Title: Arabidopsis thaliana At5g04550, (thale cress) hypothetical protein [AT5G04550]

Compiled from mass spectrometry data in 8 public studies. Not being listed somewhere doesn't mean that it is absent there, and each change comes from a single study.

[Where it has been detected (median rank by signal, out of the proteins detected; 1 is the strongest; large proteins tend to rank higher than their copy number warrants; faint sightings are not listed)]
seedling — #3800 of 5800 (2 studies, 3100 to 4500)
whole plant — #6100 of 10000 (1 study)
seed — #5300 of 7800 (1 study)

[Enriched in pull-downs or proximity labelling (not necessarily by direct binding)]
YFP-RH3 pull-down vs untransformed control, Pst DC3000 hrcC- inoculated [anti-GFP pull-downs from leaves of adult Arabidopsis thaliana plants inoculated with Pseudomonas syringae pv. tomato DC3000 hrcC-]: quantified only in RH3 hrcC- (n=3)
NRL5-miniTurbo pull-down vs promoter-only YFP-miniTurbo, both on control plates [miniTurbo proximity-labelling pull-downs from Arabidopsis thaliana seedlings]: 2.8x (n=6)
NRL5-miniTurbo pull-down vs promoter-only YFP-miniTurbo, both under low water potential [miniTurbo proximity-labelling pull-downs from Arabidopsis thaliana seedlings]: 4.3x (n=4)
NRL5 P335L-miniTurbo pull-down vs promoter-only YFP-miniTurbo, both on control plates [miniTurbo proximity-labelling pull-downs from Arabidopsis thaliana seedlings]: 3.2x (n=6)

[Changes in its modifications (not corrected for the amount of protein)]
K593 ubiquitination (K-ε-GG) (AT5G04550): dexamethasone (10 µM, 6 h, VND7 induction) vs mock, in VND7-VP16-GR line [10-day-old Arabidopsis thaliana seedlings]: 2x higher (n=4)
S239 phosphorylation (AT5G04550): phosphate vs phosphate-starved [Arabidopsis thaliana suspension cell cultures]: 2.8x lower (n=4)